== Homo sapiens ADAMTS-like protein 4 (ADAMTSL4) [Q6UY14] ==

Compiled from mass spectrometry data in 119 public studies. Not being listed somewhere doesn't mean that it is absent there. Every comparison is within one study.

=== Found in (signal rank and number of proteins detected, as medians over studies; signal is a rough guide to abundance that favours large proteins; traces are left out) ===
• decidua — rank 110 of 1900 (1 study)
• amnion — rank 170 of 2100 (1 study)
• chorionic villus — rank 210 of 680 (1 study)
• amniotic fluid — rank 500 of 1700 (2 studies, 300 to 690)
• urine — rank 520 of 1500 (7 studies, 390 to 730)
• blood plasma — rank 360 of 670 (9 studies, middle half 330 to 410)
• placental villi — rank 800 of 3200 (1 study)
• blood serum — rank 330 of 500 (2 studies, 280 to 380)
• placental villi (Homo sapiens with Zika virus) — rank 850 of 3200 (1 study)
• pleura — rank 1200 of 5500 (1 study)
• midbrain organoids — rank 1300 of 6300 (1 study)
• aortic valve — rank 1100 of 3800 (1 study)
• surgical drain fluid — rank 840 of 1700 (1 study)
• bronchoalveolar lavage fluid — rank 1500 of 4600 (1 study)
• cardiac microtissues — rank 1200 of 2800 (1 study)
• PSN1 cells — rank 2400 of 8900 (1 study)
• brown adipocytes — rank 1400 of 3100 (1 study)
• valve interstitial cells — rank 2200 of 7600 (1 study)
• cardiac organoids — rank 1700 of 3700 (1 study)
• thoracic aorta — rank 2400 of 6800 (1 study)
• occipital artery — rank 1900 of 4200 (1 study)
• temporal artery — rank 1900 of 4200 (1 study)
• placenta barrier model — rank 2600 of 7000 (1 study)
• cultured adipocytes — rank 2400 of 6000 (1 study)
• adipocytes — rank 1800 of 3000 (1 study)
• synovial membrane — rank 2800 of 7000 (1 study)
• heart — rank 2300 of 4300 (2 studies, 1800 to 2700)
• NCI-H1568 cells — rank 2900 of 7200 (1 study)
• carotid atherosclerotic plaque — rank 2500 of 4400 (1 study)
• pancreatic tumor — rank 3500 of 8200 (2 studies, 2700 to 4200)
• iPSC-derived cardioids — rank 2600 of 4600 (1 study)
• interventricular septum — rank 2900 of 5400 (1 study)
• pelvis bone marrow — rank 3000 of 5500 (1 study)
• left ventricle — rank 3200 of 6100 (2 studies, 2900 to 3500)
• colon — rank 3200 of 5800 (2 studies, 3100 to 3200)
• astrocytes — rank 3200 of 5600 (1 study)
• mesenchymal stem cells — rank 3400 of 6300 (1 study)
• left atrium — rank 3200 of 5300 (1 study)
• lung — rank 4400 of 9800 (2 studies, 2900 to 5900)
• breast — rank 3900 of 7300 (1 study)
• astrocytes (Homo sapiens with Human immunodeficiency virus 1 with Severe acute respiratory syndrome coronavirus 2) — rank 3400 of 5600 (1 study)
• tumor — rank 3600 of 6200 (1 study)
• right atrium — rank 3400 of 5300 (1 study)
• astrocytes (Homo sapiens with Severe acute respiratory syndrome coronavirus 2) — rank 3500 of 5600 (1 study)
• OVCAR-8 cells — rank 3800 of 6300 (2 studies, 3600 to 4000)
• choroid plexus organoids — rank 4000 of 6300 (1 study)
• skin — rank 3700 of 5400 (1 study)
• K562 cells — rank 4700 of 7700 (5 studies, 3200 to 5200)
• cholangiocytes — rank 4700 of 7500 (1 study)
• ARPE-19 cells — rank 5000 of 8300 (1 study)
• melanoma — rank 4800 of 7300 (1 study)
• lentoid bodies — rank 6000 of 8700 (1 study)
• colorectal tumor — rank 6500 of 10000 (1 study)
• iPSC-derived macrophages — rank 6200 of 9100 (1 study)
• MDA-MB-231 cells — rank 6400 of 9400 (1 study)
• head and neck squamous cell carcinoma tumor — rank 6400 of 9200 (1 study)
• iPSC-derived cardiomyocytes — rank 7100 of 11000 (1 study)

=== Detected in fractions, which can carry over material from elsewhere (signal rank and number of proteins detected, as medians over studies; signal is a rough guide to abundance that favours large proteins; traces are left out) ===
• J82 cells, extracellular matrix — rank 20 of 430 (1 study)
• dermal fibroblasts, extracellular matrix — rank 180 of 1400 (1 study)
• placenta, extracellular matrix — rank 200 of 1100 (1 study)
• blood plasma, depleted of abundant proteins — rank 270 of 1600 (5 studies, 210 to 390)
• UM-UC-3 cells, extracellular matrix — rank 180 of 650 (1 study)
• blood serum, depleted of abundant proteins — rank 240 of 1100 (3 studies, 210 to 300)
• amniotic fluid, depleted of abundant proteins (Homo sapiens with Human cytomegalovirus) — rank 260 of 960 (1 study)
• K562 cells, extracellular vesicles — rank 310 of 1200 (1 study)
• JEG-3 cells, extracellular vesicles — rank 400 of 1600 (1 study)
• iPSC-derived cardiac fibroblast matrix, decellularized extracellular matrix — rank 830 of 5700 (1 study)
• MIHA cells, extracellular vesicles — rank 510 of 1800 (1 study)
• engineered vascular tissue, ECM-enriched extract (guanidine) — rank 1300 of 7800 (1 study)

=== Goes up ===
• osteogenic induction for 14 days vs growth medium (day 0), mock control cells — human ASC/TERT1 adipose-derived mesenchymal stem cells carrying an empty vector — quantified only in mock day 14 (n=3)
• third trimester vs first trimester, unassisted conception — blood plasma of women with a live birth after infertility — 5.9x (n=4)
• 4 months after COVID-19 vs acute phase — serum from human adults depleted of abundant proteins — 1.8x (n=16)
• hESC-macrophage engraftment vs no macrophages, day 3 — engineered cardiac microtissues from human embryonic stem cell-derived cardiomyocytes and fibroblasts — 1.6x (n=7)
• subarachnoid hemorrhage vs control — cerebrospinal fluid from human patients — 1.7x (n=4)
• rosiglitazone vs solvent control — adipocytes differentiated in culture from stromal vascular fraction cells of human subcutaneous adipose tissue — 6.3x (n=7)
• embryoid body differentiation vs undifferentiated stem cells — embryoid bodies differentiated from human HS980 embryonic stem cells vs human HS980 embryonic stem cells — 1.7x (n=3)
• V8 protease (24 h) vs vehicle control — culture medium of human HaCaT keratinocytes — 2x (n=5)
• RSL3 vs vehicle (DMSO) — human HT-1080 fibrosarcoma cells — 1.9x (n=3)
• induced hepatocytes vs iPSCs, both control — induced hepatocytes differentiated from human iPSCs in culture vs human induced pluripotent stem cells — quantified only in iHep control (n=5)
• pro-fibrotic conditions (no bFGF, higher seeding density) vs control (bFGF) — decellularized extracellular matrix deposited by iPSC-derived cardiac fibroblasts — 2x (n=3)
• day 17 of differentiation vs day 0 — human induced pluripotent stem cells differentiated into keratinocytes in culture — 7x (n=5)
• PMA vs untreated, in SNORD91A-inactivated cells — human K562 cells with SNORD91A gene inactivated — quantified only in SNORD91A KO PMA (n=4)
• CDS2 knockout vs control sgRNA — human K562 leukemia cells — 3.3x (n=4)
• ATP6V1E1 knockdown vs non-targeting control — lysosomes isolated by Lyso-IP from human K562 CRISPRi cells (total lysosomal extract) — 4.1x (n=3)
• day 2 vs day 0 of adipogenic induction, no inhibitor — human mesenchymal stem cells during induced adipogenic differentiation — 2.8x (n=3)
• sotorasib plus JWJ-01-306 vs sotorasib alone (5 days) — human pancreatic ductal adenocarcinoma cells — 2.2x (n=3)
• 500 nM brequinar (24 h) vs DMSO — human PaTu-8988T pancreatic cancer cells — 1.6x (n=3)
• 2% DMSO vs N2B27 medium without DMSO — human naive pluripotent stem cells differentiated in 2D culture toward trophectoderm — 4.9x
• aging vs control — human WI-38 fibroblast cells — 4x

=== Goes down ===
• adrenocortical tumour vs normal adrenal tissue — adrenal gland tissue from children — 2.3x (n=32)
• about 31-33 weeks vs about 20 weeks of gestation — albumin-depleted amniotic fluid from pregnant women — 1.3x (n=7)
• term vs second trimester gestation — extracellular vesicles isolated from human amniotic fluid — 3.7x (n=6)
• triple-negative breast tumor vs matched adjacent non-tumor tissue — surgically resected breast tissue from patients with triple-negative breast cancer — 3.3x (n=9)
• narciclasine (24 h) vs DMSO — human HMC3 microglial cells — 3.4x (n=3)
• iPSC 201B7 vs parental dermal fibroblasts — human induced pluripotent stem cells 201B7 vs human dermal fibroblasts HDF1388 in culture — quantified only in Fibroblasts (n=3)
• passage 0 vs day 17 of differentiation — human induced pluripotent stem cells differentiated into keratinocytes in culture — 5.5x (n=5)
• erdafitinib-resistant vs parental — human JMSU1 bladder cancer cells — 2.8x (n=3)
• palbociclib (7 days) vs DMSO — serum-free culture medium of human MDA-MB-231 breast cancer cells — 1.3x (n=3)
• 12 h after enzymatic dissociation vs undissociated monolayer — human induced pluripotent stem cell-derived retinal pigment epithelium monolayers — 3.3x (n=3)
• 48 h after enzymatic dissociation vs undissociated monolayer — human induced pluripotent stem cell-derived retinal pigment epithelium monolayers — 2.8x (n=3)
• 10 µM TBBPA vs DMSO (4 days) — in vitro differentiated human SGBS adipocytes — 1.9x (n=4)
• 10 µM TBBPS vs DMSO (4 days) — in vitro differentiated human SGBS adipocytes — 1.8x (n=4)
• 10 µM TCBPA vs DMSO (4 days) — in vitro differentiated human SGBS adipocytes — 1.6x (n=4)
• 10 µM TBBPA vs DMSO (8 days) — in vitro differentiated human SGBS adipocytes — 1.7x (n=4); this study has 2 more such comparisons
• 2 days after wounding vs 1 day after wounding — full-thickness skin biopsies from leg wounds of healthy older adults — 1.4x (n=14)

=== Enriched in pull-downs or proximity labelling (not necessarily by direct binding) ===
• StcE E447D pull-down vs unenriched lysate — StcE E447D mucin pull-downs from human K562 leukemia cell lysate vs human K562 leukemia cell lysate — 2100x (n=3)